Oryza sativa Os08g0559200 40S ribosomal protein S25

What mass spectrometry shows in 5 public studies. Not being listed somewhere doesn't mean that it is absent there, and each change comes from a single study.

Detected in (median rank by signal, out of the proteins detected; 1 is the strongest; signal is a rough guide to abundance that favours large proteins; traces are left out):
- seed; no. 260 of 6000 (1 study)
- seedling; no. 380 of 4200 (1 study)
- shoot (Oryza sativa with Rhizoctonia solani); no. 890 of 4300 (1 study)
- shoot; no. 920 of 4300 (1 study)
- leaf; no. 1300 of 7500 (3 studies, 1200 to 2200)

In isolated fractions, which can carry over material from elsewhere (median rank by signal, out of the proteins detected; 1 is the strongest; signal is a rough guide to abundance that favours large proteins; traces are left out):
- shoot, extracellular vesicles; no. 310 of 3900 (1 study)
- shoot, extracellular vesicles (Oryza sativa with Rhizoctonia solani); no. 320 of 3300 (1 study)

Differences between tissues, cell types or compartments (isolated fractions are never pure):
- seed vs leaf, in Oryza sativa: 14× higher (n=3)